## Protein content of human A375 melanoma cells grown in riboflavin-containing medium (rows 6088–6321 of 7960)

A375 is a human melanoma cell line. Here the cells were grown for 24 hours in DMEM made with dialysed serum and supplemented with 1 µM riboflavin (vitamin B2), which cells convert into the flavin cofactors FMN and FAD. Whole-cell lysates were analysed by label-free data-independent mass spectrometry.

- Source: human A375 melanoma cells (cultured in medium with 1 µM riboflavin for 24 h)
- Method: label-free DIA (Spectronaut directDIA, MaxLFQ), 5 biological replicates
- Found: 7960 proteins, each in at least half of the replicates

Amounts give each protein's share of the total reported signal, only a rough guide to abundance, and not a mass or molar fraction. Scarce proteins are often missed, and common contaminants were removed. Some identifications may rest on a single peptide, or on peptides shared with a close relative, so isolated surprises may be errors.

Rank	Gene name	Name	Abundance (ppm)	Seen in
6088	UBTD1	Ubiquitin domain-containing protein 1	6.3	5/5
6089	AP4B1	AP-4 complex subunit beta-1	6.3	5/5
6090	RERE	Arginine-glutamic acid dipeptide repeats protein	6.3	5/5
6091	REEP3	Receptor expression-enhancing protein 3	6.3	5/5
6092	SKA2	Spindle and kinetochore-associated protein 2	6.3	5/5
6093	POLG	DNA polymerase subunit gamma-1	6.3	5/5
6094	TRIM13	E3 ubiquitin-protein ligase TRIM13	6.3	5/5
6095	CYP27A1	Sterol 26-hydroxylase, mitochondrial	6.3	5/5
6096	DYNLT1	Dynein light chain Tctex-type 1	6.3	5/5
6097	GTPBP6	Putative GTP-binding protein 6	6.2	5/5
6098	HSCB	Iron-sulfur cluster co-chaperone protein HscB	6.2	4/5
6099	ULBP2	UL16-binding protein 2	6.2	3/5
6100	EMSY	BRCA2-interacting transcriptional repressor EMSY	6.2	5/5
6101	BCOR	BCL-6 corepressor	6.2	5/5
6102	YOD1	Ubiquitin thioesterase OTU1	6.2	5/5
6103	MIF4GD	MIF4G domain-containing protein	6.2	5/5
6104	UBXN8	UBX domain-containing protein 8	6.2	5/5
6105	TRIM36	E3 ubiquitin-protein ligase TRIM36	6.2	5/5
6106	C18orf21	UPF0711 protein C18orf21	6.2	5/5
6107	CRADD	Death domain-containing protein CRADD	6.2	5/5
6108	VPS37A	Vacuolar protein sorting-associated protein 37A	6.2	5/5
6109	DNAJB2	DnaJ homolog subfamily B member 2	6.2	5/5
6110	CYP20A1	Cytochrome P450 20A1	6.2	5/5
6111	TMEM62	Transmembrane protein 62	6.2	5/5
6112	TADA3	Transcriptional adapter 3	6.2	5/5
6113	EPS8L1	Epidermal growth factor receptor kinase substrate 8-like protein 1	6.2	5/5
6114	B4GALT7	Beta-1,4-galactosyltransferase 7	6.2	5/5
6115	SASS6	Spindle assembly abnormal protein 6 homolog	6.2	5/5
6116	MYO9A	Unconventional myosin-IXa	6.1	5/5
6117	PGBD3	PiggyBac transposable element-derived protein 3	6.1	4/5
6118	CALCOCO1	Calcium-binding and coiled-coil domain-containing protein 1	6.1	5/5
6119	SLC25A44	Solute carrier family 25 member 44	6.1	5/5
6120	HOXC8	Homeobox protein Hox-C8	6.1	4/5
6121	BACE2	Beta-secretase 2	6.1	4/5
6122	NME4	Nucleoside diphosphate kinase, mitochondrial	6.1	5/5
6123	BIRC5	Baculoviral IAP repeat-containing protein 5	6.1	5/5
6124	PRDM10	PR domain zinc finger protein 10	6.1	5/5
6125	WIPI1	WD repeat domain phosphoinositide-interacting protein 1	6.1	5/5
6126	PBX2	Pre-B-cell leukemia transcription factor 2	6.1	5/5
6127	ATRN	Attractin	6.1	5/5
6128	SMIM10L1	Small integral membrane protein 10-like protein 1	6.1	5/5
6129	KAT5	Histone acetyltransferase KAT5	6.1	5/5
6130	SSNA1	Microtubule nucleation factor SSNA1	6.1	5/5
6131	STXBP5	Syntaxin-binding protein 5	6.1	5/5
6132	FCRLA	Fc receptor-like A	6.1	5/5
6133	GPR108	Protein GPR108	6.1	5/5
6134	TRPC4AP	Short transient receptor potential channel 4-associated protein	6.1	5/5
6135	SNRNP48	U11/U12 small nuclear ribonucleoprotein 48 kDa protein	6	5/5
6136	ANTXR1	Anthrax toxin receptor 1	6	5/5
6137	TTC31	Tetratricopeptide repeat protein 31	6	5/5
6138	CBX6	Chromobox protein homolog 6	6	5/5
6139	ZBTB33	Transcriptional regulator Kaiso	6	5/5
6140	TAF1	Transcription initiation factor TFIID subunit 1	6	5/5
6141	CEP44	Centrosomal protein of 44 kDa	6	5/5
6142	GBP1	Guanylate-binding protein 1	6	5/5
6143	PRXL2B	Prostamide/prostaglandin F synthase	6	5/5
6144	FKBP14	Peptidyl-prolyl cis-trans isomerase FKBP14	6	5/5
6145	PHC3	Polyhomeotic-like protein 3	6	5/5
6146	ING5	Inhibitor of growth protein 5	6	5/5
6147	CYLD	Ubiquitin carboxyl-terminal hydrolase CYLD	6	5/5
6148	ASPM	Abnormal spindle-like microcephaly-associated protein	6	5/5
6149	NXT2	NTF2-related export protein 2	6	5/5
6150	OBI1	ORC ubiquitin ligase 1	6	5/5
6151	CASC3	Protein CASC3	6	5/5
6152	MEF2A	Myocyte-specific enhancer factor 2A	6	4/5
6153	TIMM9	Mitochondrial import inner membrane translocase subunit Tim9	6	5/5
6154	ZFTRAF1	Zinc finger TRAF-type-containing protein 1	6	5/5
6155	PTEN	Phosphatidylinositol 3,4,5-trisphosphate 3-phosphatase and dual-specificity protein phosphatase PTEN	6	5/5
6156	TUT4	Terminal uridylyltransferase 4	6	5/5
6157	ORAI1	Calcium release-activated calcium channel protein 1	6	5/5
6158	DDX19B	ATP-dependent RNA helicase DDX19B	6	5/5
6159	DNAJB5	DnaJ homolog subfamily B member 5	6	5/5
6160	IGF1R	Insulin-like growth factor 1 receptor	6	5/5
6161	TRIM2	Tripartite motif-containing protein 2	6	5/5
6162	RAB28	Ras-related protein Rab-28	6	5/5
6163	MAP3K6	Mitogen-activated protein kinase kinase kinase 6	6	5/5
6164	BLOC1S6	Biogenesis of lysosome-related organelles complex 1 subunit 6	5.9	5/5
6165	TSC22D1	TSC22 domain family protein 1	5.9	3/5
6166	BPGM	Bisphosphoglycerate mutase	5.9	5/5
6167	NCOA1	Nuclear receptor coactivator 1	5.9	4/5
6168	CDK17	Cyclin-dependent kinase 17	5.9	5/5
6169	CHD7	Chromodomain-helicase-DNA-binding protein 7	5.9	5/5
6170	AMD1	S-adenosylmethionine decarboxylase proenzyme	5.9	5/5
6171	BMI1	Polycomb complex protein BMI-1	5.9	5/5
6172	LGMN	Legumain	5.9	5/5
6173	GOLGA1	Golgin subfamily A member 1	5.9	5/5
6174	KDELR3	ER lumen protein-retaining receptor 3	5.9	5/5
6175	DIS3L	DIS3-like exonuclease 1	5.9	5/5
6176	TAF1A	TATA box-binding protein-associated factor RNA polymerase I subunit A	5.9	5/5
6177	UQCC6	Ubiquinol-cytochrome c reductase complex assembly factor 6	5.9	5/5
6178	XRCC3	DNA repair protein XRCC3	5.9	5/5
6179	SRGAP1	SLIT-ROBO Rho GTPase-activating protein 1	5.9	5/5
6180	ITPKB	Inositol-trisphosphate 3-kinase B	5.9	5/5
6181	RSAD1	Radical S-adenosyl methionine domain-containing protein 1, mitochondrial	5.9	5/5
6182	TRIM44	Tripartite motif-containing protein 44	5.9	3/5
6183	KYAT1	Kynurenine--oxoglutarate transaminase 1	5.9	5/5
6184	PPP1R13L	RelA-associated inhibitor	5.9	5/5
6185	CEP192	Centrosomal protein of 192 kDa	5.9	4/5
6186	SLC23A2	Solute carrier family 23 member 2	5.9	5/5
6187	MIA2	Melanoma inhibitory activity protein 2	5.9	5/5
6188	SLC39A3	Zinc transporter ZIP3	5.9	4/5
6189	TUBE1	Tubulin epsilon chain	5.9	5/5
6190	MIER1	Mesoderm induction early response protein 1	5.9	5/5
6191	ARHGEF6	Rho guanine nucleotide exchange factor 6	5.9	5/5
6192	ARHGAP31	Rho GTPase-activating protein 31	5.9	5/5
6193	BCAS3	BCAS3 microtubule associated cell migration factor	5.9	5/5
6194	DAB2IP	Disabled homolog 2-interacting protein	5.8	5/5
6195	LZTS2	Leucine zipper putative tumor suppressor 2	5.8	5/5
6196	COL12A1	Collagen alpha-1(XII) chain	5.8	5/5
6197	MCRIP2	MAPK regulated corepressor interacting protein 2	5.8	5/5
6198	KDM8	Bifunctional peptidase and arginyl-hydroxylase JMJD5	5.8	5/5
6199	TTC14	Tetratricopeptide repeat protein 14	5.8	5/5
6200	CCDC117	Coiled-coil domain-containing protein 117	5.8	5/5
6201	AKIRIN2	Akirin-2	5.8	5/5
6202	MINDY4	Probable ubiquitin carboxyl-terminal hydrolase MINDY-4	5.8	5/5
6203	ZBTB21	Zinc finger and BTB domain-containing protein 21	5.8	5/5
6204	PLAT	Tissue-type plasminogen activator	5.8	5/5
6205	PHF20	PHD finger protein 20	5.8	5/5
6206	DST	Dystonin	5.8	5/5
6207	ATG4A	Cysteine protease ATG4A	5.8	5/5
6208	ZNF512	Zinc finger protein 512	5.8	5/5
6209	PDE4DIP	Myomegalin	5.8	5/5
6210	NEK9	Serine/threonine-protein kinase Nek9	5.8	5/5
6211	EXD2	Exonuclease 3'-5' domain-containing protein 2	5.8	5/5
6212	UBE2W	Ubiquitin-conjugating enzyme E2 W	5.8	4/5
6213	PCDHGC3	Protocadherin gamma-C3	5.8	5/5
6214	ARMH3	Armadillo-like helical domain-containing protein 3	5.8	5/5
6215	GPBP1L1	Vasculin-like protein 1	5.8	5/5
6216	SATB2	DNA-binding protein SATB2	5.8	5/5
6217	MINDY1	Ubiquitin carboxyl-terminal hydrolase MINDY-1	5.8	5/5
6218	PHF21A	PHD finger protein 21A	5.8	5/5
6219	MUTYH	Adenine DNA glycosylase	5.8	5/5
6220	ATG2A	Autophagy-related protein 2 homolog A	5.8	5/5
6221	RAB43	Ras-related protein Rab-43	5.8	5/5
6222	TAB2	TGF-beta-activated kinase 1 and MAP3K7-binding protein 2	5.8	5/5
6223	EFR3A	Protein EFR3 homolog A	5.8	5/5
6224	KHDC4	KH homology domain-containing protein 4	5.8	5/5
6225	TOR2A	Torsin-2A	5.8	4/5
6226	SH3RF1	E3 ubiquitin-protein ligase SH3RF1	5.8	5/5
6227	FOSL2	Fos-related antigen 2	5.8	4/5
6228	SH2B3	SH2B adapter protein 3	5.8	5/5
6229	CARMIL2	Capping protein, Arp2/3 and myosin-I linker protein 2	5.7	5/5
6230	ALAS1	5-aminolevulinate synthase, non-specific, mitochondrial	5.7	5/5
6231	CDK11A	Cyclin-dependent kinase 11A	5.7	4/5
6232	GGNBP2	Gametogenetin-binding protein 2	5.7	5/5
6233	ZNF316	Zinc finger protein 316	5.7	5/5
6234	CTNNAL1	Alpha-catulin	5.7	5/5
6235	B3GNT7	UDP-GlcNAc:betaGal beta-1,3-N-acetylglucosaminyltransferase 7	5.7	5/5
6236	NOS1AP	Carboxyl-terminal PDZ ligand of neuronal nitric oxide synthase protein	5.7	5/5
6237	ZNF280C	Zinc finger protein 280C	5.7	5/5
6238	CEP152	Centrosomal protein of 152 kDa	5.7	5/5
6239	TIPIN	TIMELESS-interacting protein	5.7	5/5
6240	NACC2	Nucleus accumbens-associated protein 2	5.7	3/5
6241	AKTIP	AKT-interacting protein	5.7	5/5
6242	KLHL11	Kelch-like protein 11	5.7	5/5
6243	DCUN1D3	DCN1-like protein 3	5.7	5/5
6244	TUBGCP6	Gamma-tubulin complex component 6	5.7	5/5
6245	COA5	Cytochrome c oxidase assembly factor 5	5.7	5/5
6246	ATP6V1F	V-type proton ATPase subunit F	5.7	3/5
6247	FARS2	Phenylalanine--tRNA ligase, mitochondrial	5.7	5/5
6248	CDK10	Cyclin-dependent kinase 10	5.7	5/5
6249	TDRD7	Tudor domain-containing protein 7	5.7	5/5
6250	PABIR1	PPP2R1A-PPP2R2A-interacting phosphatase regulator 1	5.7	4/5
6251	NUBPL	Iron-sulfur cluster transfer protein NUBPL	5.7	5/5
6252	ITM2C	Integral membrane protein 2C	5.7	5/5
6253	TUSC1	Tumor suppressor candidate gene 1 protein	5.7	5/5
6254	CLCN3	H(+)/Cl(-) exchange transporter 3	5.7	5/5
6255	GZF1	GDNF-inducible zinc finger protein 1	5.7	5/5
6256	PCTP	Phosphatidylcholine transfer protein	5.7	3/5
6257	LSM11	U7 snRNA-associated Sm-like protein LSm11	5.7	5/5
6258	ZNF106	Zinc finger protein 106	5.7	5/5
6259	TSPAN4	Tetraspanin-4	5.7	5/5
6260	MDP1	Magnesium-dependent phosphatase 1	5.6	5/5
6261	GTPBP2	GTP-binding protein 2	5.6	5/5
6262	SHROOM4	Protein Shroom4	5.6	5/5
6263	ZMYM1	Zinc finger MYM-type protein 1	5.6	5/5
6264	TVP23B	Golgi apparatus membrane protein TVP23 homolog B	5.6	5/5
6265	ZNF330	Zinc finger protein 330	5.6	5/5
6266	ATXN7L2	Ataxin-7-like protein 2	5.6	4/5
6267	CABIN1	Calcineurin-binding protein cabin-1	5.6	5/5
6268	RIPK2	Receptor-interacting serine/threonine-protein kinase 2	5.6	5/5
6269	OGFOD3	2-oxoglutarate and iron-dependent oxygenase domain-containing protein 3	5.6	5/5
6270	ENOSF1	Mitochondrial enolase superfamily member 1	5.6	5/5
6271	KDM4B	Lysine-specific demethylase 4B	5.6	5/5
6272	EHHADH	Peroxisomal bifunctional enzyme	5.6	5/5
6273	SNAP47	Synaptosomal-associated protein 47	5.6	5/5
6274	MKNK1	MAP kinase-interacting serine/threonine-protein kinase 1	5.6	5/5
6275	ELK1	ETS domain-containing protein Elk-1	5.6	5/5
6276	PWWP2A	PWWP domain-containing protein 2A	5.6	5/5
6277	GTF2H2C	General transcription factor IIH subunit 2-like protein	5.6	5/5
6278	OSBPL1A	Oxysterol-binding protein-related protein 1	5.6	5/5
6279	TOPORS	E3 ubiquitin-protein ligase Topors	5.6	5/5
6280	SLC35A3	UDP-N-acetylglucosamine transporter	5.6	5/5
6281	RELL1	RELT-like protein 1	5.6	5/5
6282	AADAT	Kynurenine/alpha-aminoadipate aminotransferase, mitochondrial	5.6	5/5
6283	FOSB	Protein FosB	5.6	5/5
6284	EPHB3	Ephrin type-B receptor 3	5.6	5/5
6285	FLYWCH1	FLYWCH-type zinc finger-containing protein 1	5.6	5/5
6286	MELK	Maternal embryonic leucine zipper kinase	5.5	5/5
6287	BCR	Breakpoint cluster region protein	5.5	5/5
6288	CACUL1	CDK2-associated and cullin domain-containing protein 1	5.5	5/5
6289	JADE3	Protein Jade-3	5.5	5/5
6290	SLC25A33	Solute carrier family 25 member 33	5.5	4/5
6291	PARP2	Poly [ADP-ribose] polymerase 2	5.5	5/5
6292	FOXJ2	Forkhead box protein J2	5.5	5/5
6293	PRKD1	Serine/threonine-protein kinase D1	5.5	5/5
6294	TBC1D10A	TBC1 domain family member 10A	5.5	5/5
6295	CDC6	Cell division control protein 6 homolog	5.5	5/5
6296	PARL	Presenilin-associated rhomboid-like protein, mitochondrial	5.5	5/5
6297	MAGEA1	Melanoma-associated antigen 1	5.5	5/5
6298	POLB	DNA polymerase beta	5.5	5/5
6299	UBQLN4	Ubiquilin-4	5.5	5/5
6300	SP100	Nuclear autoantigen Sp-100	5.5	5/5
6301	DOHH	Deoxyhypusine hydroxylase	5.5	4/5
6302	PRPF38B	Pre-mRNA-splicing factor 38B	5.5	5/5
6303	GLB1L2	Beta-galactosidase-1-like protein 2	5.5	5/5
6304	TTC17	Tetratricopeptide repeat protein 17	5.5	5/5
6305	BANP	Protein BANP	5.5	5/5
6306	CYTH1	Cytohesin-1	5.5	5/5
6307	SSBP4	Single-stranded DNA-binding protein 4	5.5	5/5
6308	TBC1D7	TBC1 domain family member 7	5.5	5/5
6309	CSNK1G1	Casein kinase I isoform gamma-1	5.5	5/5
6310	SUMO1	Small ubiquitin-related modifier 1	5.5	5/5
6311	C15orf61	Uncharacterized protein C15orf61	5.5	5/5
6312	POFUT2	GDP-fucose protein O-fucosyltransferase 2	5.5	5/5
6313	SLC16A7	Monocarboxylate transporter 2	5.5	5/5
6314	NBDY	Negative regulator of P-body association	5.5	3/5
6315	KDM3A	Lysine-specific demethylase 3A	5.5	5/5
6316	TNRC18	Trinucleotide repeat-containing gene 18 protein	5.4	5/5
6317	WDTC1	WD and tetratricopeptide repeats protein 1	5.4	5/5
6318	ITGB8	Integrin beta-8	5.4	5/5
6319	HMGN4	High mobility group nucleosome-binding domain-containing protein 4	5.4	5/5
6320	NCKAP5L	Nck-associated protein 5-like	5.4	5/5
6321	DYRK1A	Dual specificity tyrosine-phosphorylation-regulated kinase 1A	5.4	5/5